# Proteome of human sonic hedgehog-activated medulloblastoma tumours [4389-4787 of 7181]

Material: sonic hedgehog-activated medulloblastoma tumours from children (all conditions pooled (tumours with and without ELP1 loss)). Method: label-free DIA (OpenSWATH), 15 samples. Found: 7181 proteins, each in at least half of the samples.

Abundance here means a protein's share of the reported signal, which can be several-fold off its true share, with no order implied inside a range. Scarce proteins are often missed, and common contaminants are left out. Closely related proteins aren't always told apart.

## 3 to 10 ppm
• AAGAB Alpha- and gamma-adaptin-binding protein p34
• ABCC1 Multidrug resistance-associated protein 1
• ABRACL Costars family protein ABRACL
• ACAD10 Acyl-CoA dehydrogenase family member 10
• ACBD6 Acyl-CoA-binding domain-containing protein 6
• ACBD7 Acyl-CoA-binding domain-containing protein 7
• ACE Angiotensin-converting enzyme
• ACTR5 Actin-related protein 5
• ACTR6 Actin-related protein 6
• ADARB1 Double-stranded RNA-specific editase 1
• ADPRHL1 Inactive ADP-ribosyltransferase ARH2
• ADSS1 Adenylosuccinate synthetase isozyme 1
• AFF4 AF4/FMR2 family member 4
• AGAP1 Arf-GAP with GTPase, ANK repeat and PH domain-containing protein 1
• AGO3 Protein argonaute-3
• AHCYL2 Adenosylhomocysteinase 3
• AHNAK2 Protein AHNAK2
• AKT1S1 Proline-rich AKT1 substrate 1
• ALDH1A2 Retinal dehydrogenase 2
• ALKBH5 RNA demethylase ALKBH5
• ALMS1 Centrosome-associated protein ALMS1
• ANAPC5 Anaphase-promoting complex subunit 5
• ANTXR1 Anthrax toxin receptor 1
• APOC2 Apolipoprotein C-II
• ARHGAP12 Rho GTPase-activating protein 12
• ASCC2 Activating signal cointegrator 1 complex subunit 2
• ASS1 Argininosuccinate synthase
• ATAD2B ATPase family AAA domain-containing protein 2B
• ATG16L1 Autophagy-related protein 16-1
• ATP2B3 Plasma membrane calcium-transporting ATPase 3
• ATRN Attractin
• BAD Bcl2-associated agonist of cell death
• BECN1 Beclin-1
• BMI1 Polycomb complex protein BMI-1
• BPNT2 Golgi-resident adenosine 3',5'-bisphosphate 3'-phosphatase
• BST1 ADP-ribosyl cyclase/cyclic ADP-ribose hydrolase 2
• C1S Complement C1s subcomponent
• C2 Complement C2
• C4A Complement C4-A
• C9orf78 Splicing factor C9orf78
• CAMK2B Calcium/calmodulin-dependent protein kinase type II subunit beta
• CASTOR2 Cytosolic arginine sensor for mTORC1 subunit 2
• CCDC9 Coiled-coil domain-containing protein 9
• CCDC91 Coiled-coil domain-containing protein 91
• CCDC93 Coiled-coil domain-containing protein 93
• CCM2 Cerebral cavernous malformations 2 protein
• CCNY Cyclin-Y
• CCZ1 Vacuolar fusion protein CCZ1 homolog
• CD9 CD9 antigen
• CDC34 Ubiquitin-conjugating enzyme E2 R1
• CDH15 Cadherin-15
• CDK8 Cyclin-dependent kinase 8
• CDKN2C Cyclin-dependent kinase 4 inhibitor C
• CENPF Centromere protein F
• CGNL1 Cingulin-like protein 1
• CHD2 Chromodomain-helicase-DNA-binding protein 2
• CIAO3 Cytosolic iron-sulfur assembly component 3
• CIZ1 Cip1-interacting zinc finger protein
• COA7 Cytochrome c oxidase assembly factor 7
• COG7 Conserved oligomeric Golgi complex subunit 7
• COMMD1 COMM domain-containing protein 1
• COMMD6 COMM domain-containing protein 6
• COQ7 NADPH-dependent 3-demethoxyubiquinone 3-hydroxylase, mitochondrial
• CPXM1 Probable carboxypeptidase X1
• CRIPT Cysteine-rich PDZ-binding protein
• CSNK1A1 Casein kinase I isoform alpha
• CST3 Cystatin-C
• CUTC Copper homeostasis protein cutC homolog
• CWC22 Pre-mRNA-splicing factor CWC22 homolog
• CXXC5 CXXC-type zinc finger protein 5
• CYTH1 Cytohesin-1
• CYTH2 Cytohesin-2
• DCAF13 DDB1- and CUL4-associated factor 13
• DCTN5 Dynactin subunit 5
• DDA1 DET1- and DDB1-associated protein 1
• DDX24 ATP-dependent RNA helicase DDX24
• DENND10 DENN domain-containing protein 10
• DHODH Dihydroorotate dehydrogenase (quinone), mitochondrial
• DIP2A Disco-interacting protein 2 homolog A
• DLG2 Disks large homolog 2
• DMD Dystrophin
• DNAAF5 Dynein axonemal assembly factor 5
• DPF3 Zinc finger protein DPF3
• DSN1 Kinetochore-associated protein DSN1 homolog
• DTNA Dystrobrevin alpha
• DYNLT3 Dynein light chain Tctex-type 3
• EBF2 Transcription factor COE2
• ECM1 Extracellular matrix protein 1
• EED Polycomb protein EED
• EEF1AKMT1 EEF1A lysine methyltransferase 1
• EFS Embryonal Fyn-associated substrate
• EI24 Etoposide-induced protein 2.4 homolog
• EMSY BRCA2-interacting transcriptional repressor EMSY
• ENGASE Cytosolic endo-beta-N-acetylglucosaminidase
• EPB41L5 Band 4.1-like protein 5
• ERGIC3 Endoplasmic reticulum-Golgi intermediate compartment protein 3
• ESF1 ESF1 homolog
• EXOG Nuclease EXOG, mitochondrial
• F8A1 40-kDa huntingtin-associated protein
• FAH Fumarylacetoacetase
• FAM241B Protein FAM241B
• FAM76B Protein FAM76B
• FBLN2 Fibulin-2
• FBXO21 F-box only protein 21
• FHIP2A FHF complex subunit HOOK interacting protein 2A
• FLRT2 Leucine-rich repeat transmembrane protein FLRT2
• FNBP1 Formin-binding protein 1
• FNBP4 Formin-binding protein 4
• FNTB Protein farnesyltransferase subunit beta
• FOXK2 Forkhead box protein K2
• FREM3 FRAS1-related extracellular matrix protein 3
• FXYD6 FXYD domain-containing ion transport regulator 6
• GATB Glutamyl-tRNA(Gln) amidotransferase subunit B, mitochondrial
• GEMIN2 Gem-associated protein 2
• GHITM Growth hormone-inducible transmembrane protein
• GIGYF1 GRB10-interacting GYF protein 1
• GIPC1 PDZ domain-containing protein GIPC1
• GK Glycerol kinase
• GLE1 mRNA export factor GLE1
• GOLM2 Protein GOLM2
• GPD1 Glycerol-3-phosphate dehydrogenase [NAD(+)], cytoplasmic
• GPN1 GPN-loop GTPase 1
• GPT2 Alanine aminotransferase 2
• GTPBP4 GTP-binding protein 4
• HAUS5 HAUS augmin-like complex subunit 5
• HEATR3 HEAT repeat-containing protein 3
• HELLS Lymphoid-specific helicase
• HIF1AN Hypoxia-inducible factor 1-alpha inhibitor
• HLA-DRB1 HLA class II histocompatibility antigen, DRB1 beta chain
• HLCS Biotin--protein ligase
• HMOX1 Heme oxygenase 1
• IDUA Alpha-L-iduronidase
• IFT140 Intraflagellar transport protein 140 homolog
• IGF2BP2 Insulin-like growth factor 2 mRNA-binding protein 2
• IGFALS Insulin-like growth factor-binding protein complex acid labile subunit
• IGFBP7 Insulin-like growth factor-binding protein 7
• IGLON5 IgLON family member 5
• ING4 Inhibitor of growth protein 4
• INPP1 Inositol polyphosphate 1-phosphatase
• IPO13 Importin-13
• IRF2BPL Probable E3 ubiquitin-protein ligase IRF2BPL
• IRF3 Interferon regulatory factor 3
• ITFG1 T-cell immunomodulatory protein
• ITGA2B Integrin alpha-IIb
• ITGB3 Integrin beta-3
• KALRN Kalirin
• KANSL3 KAT8 regulatory NSL complex subunit 3
• KDM1B Lysine-specific histone demethylase 2
• KIF22 Kinesin-like protein KIF22
• KIF3B Kinesin-like protein KIF3B
• KLF12 Krueppel-like factor 12
• LARP4B La-related protein 4B
• LLGL2 LLGL scribble cell polarity complex component 2
• LMTK2 Serine/threonine-protein kinase LMTK2
• LRRC20 Leucine-rich repeat-containing protein 20
• LRRFIP2 Leucine-rich repeat flightless-interacting protein 2
• LSP1 Lymphocyte-specific protein 1
• LZTR1 Leucine-zipper-like transcriptional regulator 1
• M6PR Cation-dependent mannose-6-phosphate receptor
• MADD MAP kinase-activating death domain protein
• MAF1 Repressor of RNA polymerase III transcription MAF1 homolog
• MAK16 Protein MAK16 homolog
• MALT1 Mucosa-associated lymphoid tissue lymphoma translocation protein 1
• MAP4K5 Mitogen-activated protein kinase kinase kinase kinase 5
• MAPK9 Mitogen-activated protein kinase 9
• MAU2 MAU2 chromatid cohesion factor homolog
• MAX Protein max
• MCU Calcium uniporter protein, mitochondrial
• MDGA1 MAM domain-containing glycosylphosphatidylinositol anchor protein 1
• MED10 Mediator of RNA polymerase II transcription subunit 10
• MED15 Mediator of RNA polymerase II transcription subunit 15
• MED19 Mediator of RNA polymerase II transcription subunit 19
• MEX3D RNA-binding protein MEX3D
• MGME1 Mitochondrial genome maintenance exonuclease 1
• MIA2 Melanoma inhibitory activity protein 2
• MKRN2 E3 ubiquitin-protein ligase makorin-2
• MPC1 Mitochondrial pyruvate carrier 1
• MPC2 Mitochondrial pyruvate carrier 2
• MRPL18 Large ribosomal subunit protein uL18m
• MRPL9 Large ribosomal subunit protein bL9m
• MRPS2 Small ribosomal subunit protein uS2m
• MRPS7 Small ribosomal subunit protein uS7m
• MT-ND4 NADH-ubiquinone oxidoreductase chain 4
• MTSS1 Protein MTSS 1
• MYO9B Unconventional myosin-IXb
• MZT2A Mitotic-spindle organizing protein 2A
• NAA30 N-alpha-acetyltransferase 30
• NAB2 NGFI-A-binding protein 2
• NAV1 Neuron navigator 1
• NCAN Neurocan core protein
• NCAPD3 Condensin-2 complex subunit D3
• NDC1 Nucleoporin NDC1
• NDE1 Nuclear distribution protein nudE homolog 1
• NDRG4 Protein NDRG4
• NDUFC2 NADH dehydrogenase [ubiquinone] 1 subunit C2
• NDUFV3 NADH dehydrogenase [ubiquinone] flavoprotein 3, mitochondrial
• NEMF Ribosome quality control complex subunit NEMF
• NFATC2IP NFATC2-interacting protein
• NFKB2 Nuclear factor NF-kappa-B p100 subunit
• NFU1 NFU1 iron-sulfur cluster scaffold homolog, mitochondrial
• NGLY1 Peptide-N(4)-(N-acetyl-beta-glucosaminyl)asparagine amidase
• NIPSNAP3A Protein NipSnap homolog 3A
• NOA1 Nitric oxide-associated protein 1
• NOP16 Nucleolar protein 16
• NOPCHAP1 NOP protein chaperone 1
• NPC1 NPC intracellular cholesterol transporter 1
• NQO2 Ribosyldihydronicotinamide dehydrogenase [quinone]
• NSMCE1 Non-structural maintenance of chromosomes element 1 homolog
• NSUN5 28S rRNA (cytosine-C(5))-methyltransferase
• NT5C3A Cytosolic 5'-nucleotidase 3A
• NT5C3B 7-methylguanosine phosphate-specific 5'-nucleotidase
• NT5DC3 5'-nucleotidase domain-containing protein 3
• NTHL1 Endonuclease III-like protein 1
• NTMT1 N-terminal Xaa-Pro-Lys N-methyltransferase 1
• NUDT11 Diphosphoinositol polyphosphate phosphohydrolase 3-beta
• NUDT15 Nucleotide triphosphate diphosphatase NUDT15
• NUMB Protein numb homolog
• OARD1 ADP-ribose glycohydrolase OARD1
• OSBP2 Oxysterol-binding protein 2
• OSBPL11 Oxysterol-binding protein-related protein 11
• OSBPL2 Oxysterol-binding protein-related protein 2
• OTUD4 OTU domain-containing protein 4
• OXR1 Oxidation resistance protein 1
• PAG1 Phosphoprotein associated with glycosphingolipid-enriched microdomains 1
• PAK1IP1 p21-activated protein kinase-interacting protein 1
• PAM16 Mitochondrial import inner membrane translocase subunit TIM16
• PAPOLG Poly(A) polymerase gamma
• PAPSS2 Bifunctional 3'-phosphoadenosine 5'-phosphosulfate synthase 2
• PARP9 Protein mono-ADP-ribosyltransferase PARP9
• PAWR PRKC apoptosis WT1 regulator protein
• PCYOX1L Prenylcysteine oxidase 1-like
• PDCL Phosducin-like protein
• PELO Protein pelota homolog
• PHAX Phosphorylated adapter RNA export protein
• PHF10 PHD finger protein 10
• PHF21A PHD finger protein 21A
• PHRF1 PHD and RING finger domain-containing protein 1
• PIAS1 E3 SUMO-protein ligase PIAS1
• PIK3C3 Phosphatidylinositol 3-kinase catalytic subunit type 3
• PIK3R1 Phosphatidylinositol 3-kinase regulatory subunit alpha
• PIKFYVE 1-phosphatidylinositol 3-phosphate 5-kinase
• PIP5K1A Phosphatidylinositol 4-phosphate 5-kinase type-1 alpha
• PLCB1 1-phosphatidylinositol 4,5-bisphosphate phosphodiesterase beta-1
• PLCXD3 PI-PLC X domain-containing protein 3
• PLGLB1 Plasminogen-like protein B
• PLTP Phospholipid transfer protein
• PMF1 Polyamine-modulated factor 1
• PODXL2 Podocalyxin-like protein 2
• POFUT2 GDP-fucose protein O-fucosyltransferase 2
• POLG2 DNA polymerase subunit gamma-2
• POLR2J3 DNA-directed RNA polymerase II subunit RPB11-b2
• POLR2L DNA-directed RNA polymerases I, II, and III subunit RPABC5
• POLR3D DNA-directed RNA polymerase III subunit RPC4
• POLR3E DNA-directed RNA polymerase III subunit RPC5
• POLR3F DNA-directed RNA polymerase III subunit RPC6
• POMK Protein O-mannose kinase
• POMT1 Protein O-mannosyl-transferase 1
• POP1 Ribonucleases P/MRP protein subunit POP1
• PPFIA1 Liprin-alpha-1
• PPFIA3 Liprin-alpha-3
• PPP6R1 Serine/threonine-protein phosphatase 6 regulatory subunit 1
• PRDM8 PR domain zinc finger protein 8
• PRKAB1 5'-AMP-activated protein kinase subunit beta-1
• PRNP Major prion protein
• PTGFRN Prostaglandin F2 receptor negative regulator
• PTPRD Receptor-type tyrosine-protein phosphatase delta
• PUM2 Pumilio homolog 2
• PYGL Glycogen phosphorylase, liver form
• Q9Y2S0
• RAB12 Ras-related protein Rab-12
• RAB34 Ras-related protein Rab-34
• RAB3C Ras-related protein Rab-3C
• RAD21L1 Double-strand-break repair protein rad21-like protein 1
• RAMAC RNA guanine-N7 methyltransferase activating subunit
• RASA4 Ras GTPase-activating protein 4
• RASIP1 Ras-interacting protein 1
• RBM19 Probable RNA-binding protein 19
• RBSN Rabenosyn-5
• RECK Reversion-inducing cysteine-rich protein with Kazal motifs
• RHBDD2 Rhomboid domain-containing protein 2
• RNF123 E3 ubiquitin-protein ligase RNF123
• RPL35 Large ribosomal subunit protein uL29
• RPP40 Ribonuclease P protein subunit p40
• RPS19BP1 Active regulator of SIRT1
• RPS6KB1 Ribosomal protein S6 kinase beta-1
• RPUSD2 Pseudouridylate synthase RPUSD2
• RRAS Ras-related protein R-Ras
• RRM2B Ribonucleoside-diphosphate reductase subunit M2 B
• RSRC1 Serine/Arginine-related protein 53
• RUNDC3A RUN domain-containing protein 3A
• RXRB Retinoic acid receptor RXR-beta
• S100A4 Protein S100-A4
• SAMD1 Sterile alpha motif domain-containing protein 1
• SBF2 Myotubularin-related protein 13
• SCAI Protein SCAI
• SCAMP2 Secretory carrier-associated membrane protein 2
• SCGN Secretagogin
• SDF2L1 Stromal cell-derived factor 2-like protein 1
• SERINC1 Serine incorporator 1
• SETD3 Actin-histidine N-methyltransferase
• SH3D19 SH3 domain-containing protein 19
• SIN3B Paired amphipathic helix protein Sin3b
• SIPA1L2 Signal-induced proliferation-associated 1-like protein 2
• SLC1A3 Excitatory amino acid transporter 1
• SLC25A15 Mitochondrial ornithine transporter 1
• SLC35A4 SLC35A4 upstream open reading frame protein
• SLC35B2 Adenosine 3'-phospho 5'-phosphosulfate transporter 1
• SLC7A5 Large neutral amino acids transporter small subunit 1
• SLC8A2 Sodium/calcium exchanger 2
• SMARCD2 SWI/SNF-related matrix-associated actin-dependent regulator of chromatin subfamily D member 2
• SMG1 Serine/threonine-protein kinase SMG1
• SMG8 Nonsense-mediated mRNA decay factor SMG8
• SMUG1 Single-strand selective monofunctional uracil DNA glycosylase
• SNAP23 Synaptosomal-associated protein 23
• SOS1 Son of sevenless homolog 1
• SPATS2 Spermatogenesis-associated serine-rich protein 2
• SPG11 Spatacsin
• SPG21 Maspardin
• SPIN1 Spindlin-1
• SPON1 Spondin-1
• SPTBN4 Spectrin beta chain, non-erythrocytic 4
• SRCAP Helicase SRCAP
• SRSF12 Serine/arginine-rich splicing factor 12
• SSBP2 Single-stranded DNA-binding protein 2
• STAB1 Stabilin-1
• STIM1 Stromal interaction molecule 1
• STX17 Syntaxin-17
• STX18 Syntaxin-18
• STX5 Syntaxin-5
• SULT1A1 Sulfotransferase 1A1
• SYF2 Pre-mRNA-splicing factor SYF2
• SYNJ1 Synaptojanin-1
• SYPL1 Synaptophysin-like protein 1
• TACC3 Transforming acidic coiled-coil-containing protein 3
• TADA3 Transcriptional adapter 3
• TAF10 Transcription initiation factor TFIID subunit 10
• TAF4 Transcription initiation factor TFIID subunit 4
• TAOK3 Serine/threonine-protein kinase TAO3
• TAP1 Antigen peptide transporter 1
• TAPBP Tapasin
• TBC1D10B TBC1 domain family member 10B
• TBCK TBC domain-containing protein kinase-like protein
• TBP TATA-box-binding protein
• TBPL1 TATA box-binding protein-like 1
• TECPR1 Tectonin beta-propeller repeat-containing protein 1
• TENM3 Teneurin-3
• TENM4 Teneurin-4
• TES Testin
• THEM6 Protein THEM6
• TIMM10B Mitochondrial import inner membrane translocase subunit Tim10 B
• TIMM23B Mitochondrial import inner membrane translocase subunit Tim23B
• TLK2 Serine/threonine-protein kinase tousled-like 2
• TMED8 Protein TMED8
• TMEM14C Transmembrane protein 14C
• TMEM192 Transmembrane protein 192
• TMEM201 Transmembrane protein 201
• TMEM230 Transmembrane protein 230
• TNS3 Tensin-3
• TOMM5 Mitochondrial import receptor subunit TOM5 homolog
• TOR1A Torsin-1A
• TP53RK EKC/KEOPS complex subunit TP53RK
• TPMT Thiopurine S-methyltransferase
• TRAF2 TNF receptor-associated factor 2
• TRAPPC10 Trafficking protein particle complex subunit 10
• TRAPPC11 Trafficking protein particle complex subunit 11
• TRMT11 tRNA (guanine(10)-N(2))-methyltransferase TRMT11
• TSPAN7 Tetraspanin-7
• TSR2 Pre-rRNA-processing protein TSR2 homolog
• TSSC4 U5 small nuclear ribonucleoprotein TSSC4
• TTI1 TELO2-interacting protein 1 homolog
• TUBGCP6 Gamma-tubulin complex component 6
• TUSC3 Dolichyl-diphosphooligosaccharide--protein glycosyltransferase subunit TUSC3
• TXNDC9 Thioredoxin domain-containing protein 9
• UBAP1 Ubiquitin-associated protein 1
• UBE2G1 Ubiquitin-conjugating enzyme E2 G1
• UBL4A Ubiquitin-like protein 4A
• UBTD2 Ubiquitin domain-containing protein 2
• UHRF2 E3 ubiquitin-protein ligase UHRF2
• URB1 Nucleolar pre-ribosomal-associated protein 1
• URB2 Unhealthy ribosome biogenesis protein 2 homolog
• UTP14A U3 small nucleolar RNA-associated protein 14 homolog A
• UTP6 U3 small nucleolar RNA-associated protein 6 homolog
• VTI1A Vesicle transport through interaction with t-SNAREs homolog 1A
• WDR19 WD repeat-containing protein 19
• WDR74 WD repeat-containing protein 74
• WDR75 WD repeat-containing protein 75
• WIPF2 WAS/WASL-interacting protein family member 2
• WRAP53 Telomerase Cajal body protein 1
• XPC DNA repair protein complementing XP-C cells
• YIPF3 Protein YIPF3
• YME1L1 ATP-dependent zinc metalloprotease YME1L1
• YY1 Transcriptional repressor protein YY1
• ZMIZ2 Zinc finger MIZ domain-containing protein 2
• ZNF316 Zinc finger protein 316
• ZNF462 Zinc finger protein 462
• ZNF532 Zinc finger protein 532
• ZNF609 Zinc finger protein 609
• ZNF787 Zinc finger protein 787
• ZNRD2 Protein ZNRD2